ALKBH4 – Alpha-ketoglutarate-dependent dioxygenase alkB homolog 4 in Homo sapiens [Q9NXW9]

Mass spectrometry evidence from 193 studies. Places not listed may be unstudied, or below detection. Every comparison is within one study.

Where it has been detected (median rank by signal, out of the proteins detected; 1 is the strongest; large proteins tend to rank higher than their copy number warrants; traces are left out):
MDA-MB-468 cells [no. 3300 of 11000 (1 study)]
Flp-In 293 cells [no. 2900 of 7700 (1 study)]
melanoma cells [no. 2900 of 7400 (1 study)]
telencephalic organoids [no. 2600 of 5900 (1 study)]
iPSC-derived dopaminergic neurons [no. 3300 of 8800 (1 study)]
RC-K8 cells [no. 3200 of 7800 (1 study)]
EBC-1 cells [no. 3100 of 7100 (1 study)]
medulloblastoma tumor [no. 3500 of 8300 (1 study)]
K562 cells [no. 3400 of 7700 (9 studies, middle half 3000 to 4400)]
neurons [no. 3000 of 5800 (1 study)]
double-positive cells [no. 3000 of 5800 (1 study)]
medulloblastoma [no. 3500 of 7700 (2 studies, 3400 to 3600)]
blood [no. 2400 of 3400 (1 study)]
NCI-H660 cells [no. 4100 of 9500 (1 study)]
MOLT-4 cells [no. 3000 of 5000 (1 study)]
iPSC-derived neurons [no. 3800 of 8200 (2 studies, 3600 to 4000)]
HEK293T cells [no. 3600 of 7200 (18 studies, middle half 3100 to 4500)]
articular chondrocytes [no. 3600 of 7200 (1 study)]
OE33 cells [no. 3100 of 5500 (1 study)]
lung tumor [no. 3500 of 6800 (2 studies, 2500 to 4600)]
MCF-7 cells [no. 3700 of 7400 (11 studies, middle half 3100 to 4800)]
hESC-derived organoids [no. 3600 of 7200 (1 study)]
A375 cells [no. 4000 of 8500 (2 studies, 1600 to 6300)]
SK-N-BE(2) cells [no. 3800 of 7600 (1 study)]
A2780 cells [no. 3800 of 7300 (1 study)]
CA1 region of hippocampus [no. 3200 of 5300 (1 study)]
LNCaP AI cells [no. 3700 of 6700 (1 study)]
NT2-D1 cells [no. 3100 of 4800 (1 study)]
PSN1 cells [no. 4200 of 8900 (1 study)]
induced neurons [no. 4000 of 7600 (1 study)]
RKO cells [no. 3900 of 7300 (1 study)]
H1299 cells [no. 4000 of 7500 (2 studies)]
trophectoderm-like cells [no. 4300 of 8600 (1 study)]
HAP1 cells [no. 4000 of 7600 (3 studies, 3900 to 5500)]
mobilized peripheral blood CD34+ cells [no. 4200 of 8300 (1 study)]
choroid plexus organoids [no. 3700 of 6300 (1 study)]
glioblastoma [no. 4200 of 8300 (2 studies, 4100 to 4300)]
neural progenitor cells [no. 3800 of 6500 (2 studies, 2600 to 4900)]
lentoid bodies [no. 4400 of 8700 (1 study)]
embryoid bodies [no. 4600 of 9500 (1 study)]
induced pluripotent stem cells [no. 4300 of 8000 (7 studies, 3000 to 5200)]
LNCaP cells [no. 4500 of 8800 (1 study)]
aortic endothelial cells [no. 4500 of 8600 (1 study)]
Flp-In T-REx 293 cells [no. 4400 of 8300 (1 study)]
AML cells [no. 4000 of 6600 (1 study)]
OCI-Ly1 cells [no. 4400 of 7900 (1 study)]
HL-60 cells [no. 3800 of 5900 (1 study)]
OPM-2 cells [no. 4400 of 8100 (1 study)]
H441 cells [no. 4300 of 7700 (2 studies, 4200 to 4500)]
iPSC-derived cardiomyocytes [no. 5200 of 11000 (1 study)]
NALM-6 cells [no. 4500 of 8100 (1 study)]
exocrine pancreas [no. 4100 of 6700 (1 study)]
PC-3 cells [no. 4400 of 7900 (2 studies, 4300 to 4600)]
SaOS-2 cells [no. 3700 of 5400 (2 studies, 2600 to 4700)]
NCI-H2030 cells [no. 3900 of 6200 (1 study)]
skin tumor [no. 4000 of 6500 (1 study)]
CD8+ CAR-T cells [no. 4000 of 6400 (1 study)]
SH-SY5Y cells [no. 4600 of 8400 (9 studies, middle half 3500 to 4900)]
HCCLM3 cells [no. 3900 of 5800 (1 study)]
cardiac organoids [no. 4100 of 6600 (1 study)]
HEK293 Flp-In cells [no. 4700 of 8400 (1 study)]
white matter [no. 4300 of 6900 (1 study)]
MIA PaCa-2 cells [no. 4500 of 7800 (2 studies, 4400 to 4700)]
lymphoma cell lines [no. 4900 of 9100 (1 study)]
lung endothelial cells [no. 4800 of 8500 (1 study)]
jejunal enteroids [no. 4300 of 6700 (1 study)]
PANC-1 cells [no. 4800 of 8500 (2 studies, 4600 to 5000)]
prostate cancer cells [no. 5200 of 9600 (1 study)]
MD55A3 cells [no. 4600 of 7700 (1 study)]
skin organoid epidermis [no. 4400 of 7100 (1 study)]
brain endothelial cells [no. 4900 of 8500 (1 study)]
HEK293 cells [no. 4500 of 7300 (21 studies, middle half 4000 to 5000)]
DAOY cells [no. 4500 of 7000 (1 study)]
SW480 cells [no. 4800 of 8200 (4 studies, 4500 to 5800)]
22Rv1 cells [no. 4500 of 7000 (2 studies, 4200 to 4800)]
cerebral organoids [no. 4400 of 6800 (2 studies, 4200 to 4600)]
GSC456 glioblastoma stem cells [no. 4500 of 7000 (1 study)]
cultured cancer cells [no. 4900 of 8300 (1 study)]
SW1463 cells [no. 5000 of 8600 (1 study)]
BT-549 cells [no. 4700 of 7500 (1 study)]
MV4-11 cells [no. 5000 of 8400 (2 studies, 4400 to 5500)]
kidney endothelial cells [no. 5000 of 8500 (1 study)]
HT-29 cells [no. 5200 of 9100 (3 studies, 4900 to 5200)]
liver endothelial cells [no. 5000 of 8400 (1 study)]
blood outgrowth endothelial cells [no. 5000 of 8300 (1 study)]
MDA-MB-231 cells [no. 5300 of 9500 (2 studies, 5100 to 5500)]
SW620 cells [no. 4900 of 7900 (1 study)]
Mast97 cells [no. 5100 of 8700 (1 study)]
iPSC-derived midbrain progenitor cells [no. 4500 of 6700 (1 study)]
HCT116 cells [no. 5000 of 8300 (7 studies, 2800 to 6100)]
Jurkat cells [no. 4800 of 7500 (3 studies, 1800 to 5900)]
QBI-293 cells [no. 4600 of 7000 (1 study)]
cardiac endothelial cells [no. 5100 of 8400 (1 study)]
ovarian tumor [no. 5300 of 8900 (1 study)]
HT-1080 cells [no. 5300 of 8900 (1 study)]
OECM-1 cells [no. 4600 of 6700 (1 study)]
embryonic stem cells [no. 5000 of 8100 (4 studies, 4400 to 5500)]
MelJuSo cells [no. 4600 of 6700 (1 study)]
Merkel cell carcinoma xenograft tumor (Homo sapiens with Mus musculus) [no. 5800 of 11000 (1 study)]
breast tumor [no. 4700 of 6700 (1 study)]
MAST109 cells [no. 5300 of 8700 (1 study)]
KCNR cells [no. 5400 of 8700 (1 study)]
breast [no. 4900 of 7300 (1 study)]
HepG2 cells [no. 5300 of 8200 (4 studies, 2700 to 5800)]
pancreatic islets [no. 4900 of 6900 (1 study)]
MCF10A cells [no. 5300 of 8400 (2 studies, 4900 to 5800)]
HUVEC [no. 5500 of 8900 (2 studies, 4600 to 6400)]
LP-1 cells [no. 5300 of 8100 (1 study)]
leukemic stem/progenitor cells [no. 5200 of 7800 (1 study)]
MM.1S cells [no. 5200 of 7600 (2 studies, 4800 to 5500)]
foreskin fibroblasts [no. 5600 of 8800 (1 study)]
T-REx-293 cells [no. 5600 of 8900 (1 study)]
KBM-7 cells [no. 5200 of 7500 (1 study)]
LS180 cells [no. 6300 of 11000 (1 study)]
U2OS cells [no. 5500 of 8000 (3 studies, 4600 to 6000)]
endothelial colony forming cells [no. 5600 of 8300 (1 study)]
Huh7 cells [no. 6100 of 9800 (3 studies, 4300 to 6800)]
1321N1 cells [no. 6500 of 11000 (1 study)]
A549 cells [no. 5600 of 8100 (5 studies, 4500 to 6500)]
head and neck squamous cell carcinoma tumor [no. 6400 of 9200 (1 study)]
lung [no. 6700 of 9800 (2 studies, 5900 to 7400)]

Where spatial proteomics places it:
cytosol [HEK293 cells, iNeurons]

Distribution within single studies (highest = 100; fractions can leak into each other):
LCC2 cells 100, MCF7 cells 92, HCC1187 cells 88, SK-BR-3 cells 86, down to HCC1937 cells 57
SNU-182 cells 100, Hep3B cells 90, PH5CH hepatocytes 79, PLC/PRF/5 cells 69, down to HLF cells 40
fractions of neural stem cells: cytosol 100, whole 80, nucleus 47
K562 cells 100, MOLM-16 cells 80, NOMO-1 cells 29
fractions of HEK293T cells: whole 100, microsomes 62, REEP5-positive ER membrane vesicles 22

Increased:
22Rv1 prostate cancer cells vs benign RWPE-1 cells, both in MEM — human 22Rv1 prostate cancer cells vs human RWPE-1 benign prostate epithelial cells — 1.7× (n=3)
cortical organoids (BrainPhys medium) vs undifferentiated iPSCs — 10-week cortical organoids differentiated from human induced pluripotent stem cells vs human induced pluripotent stem cells (UCLiOO017-A-1 line) — 1.7× (n=3)
MLN4924 vs DMSO in complete medium — human HEK293T cells — 1.8× (n=4)
MLN4924 vs DMSO in cysteine-free medium — human HEK293T cells — 1.6× (n=4)
differentiation day 1 (24 h) vs proliferating myoblasts (day -1) — immortalized human KM155C25 skeletal muscle satellite cells — 1.4× (n=3)
long-term estrogen-deprived (LTED) vs parental, both serum-starved and unstimulated — human MCF7 breast cancer cells — 1.6× (n=3)
PC3 prostate cancer cells vs benign RWPE-1 cells, both in MEM — human PC3 prostate cancer cells vs human RWPE-1 benign prostate epithelial cells — 1.6× (n=3)
day 8 vs day 0 of neuronal induction, 3D culture — human ReNcell neural stem cells differentiated into neurons — 1.4× (n=2)
day 18 vs day 0 of neuronal induction, 3D culture — human ReNcell neural stem cells differentiated into neurons — 1.4× (n=2)
heterozygous USP7 knockout vs wild type, differentiated — human SH-SY5Y neuroblastoma cells — 1.8× (n=3)

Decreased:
day 7 of neuronal differentiation vs undifferentiated iPSCs — human KOLF2.1J iPSCs differentiated into neurons in culture — 2.1× (n=5)
day 7 of differentiation vs day 0 iPSCs — human Ff-I01 iPSCs differentiated into hepatocyte-like cells in 2D culture — 1.6× (n=3)
day 9 of differentiation vs day 0 iPSCs — human Ff-I01 iPSCs differentiated into hepatocyte-like cells in 2D culture — 1.5× (n=3)
day 11 of differentiation vs day 0 iPSCs — human Ff-I01 iPSCs differentiated into hepatocyte-like cells in 2D culture — 1.7× (n=3)
day 13 of differentiation vs day 0 iPSCs — human Ff-I01 iPSCs differentiated into hepatocyte-like cells in 2D culture — 1.8× (n=3)
100 nM CG-428 (2 h) vs DMSO — human KM-12 colorectal cancer cells — 1.6× (n=3)
acidic pH 6.4 vs pH 7.4, both in hypoxia — human SW1222 colorectal cancer cells — 1.6× (n=3)

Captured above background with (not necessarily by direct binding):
GFP-VPS4a pull-down vs GFP control pull-down — anti-GFP pull-downs from human U2OS cells — quantified only in VPS4a bait (n=3)

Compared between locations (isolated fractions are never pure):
nucleus vs cytosol, resting cells — Homo sapiens CD4+ T cells — 3.4× lower (n=3)
membrane/organelle fraction vs cytosol, resting cells — Homo sapiens CD4+ T cells — 2.4× lower (n=3)
microsomes vs cell lysate — human HEK293T cells expressing cleavable epitope-tagged REEP5 — 1.7× lower (n=3)
HepG2 cells vs PH5CH hepatocytes — Homo sapiens — 1.7× lower (n=3)
nucleus vs whole cell input — human neural stem cells — 1.7× lower (n=4)
nucleus vs cytosol — human neural stem cells — 2.1× lower (n=4)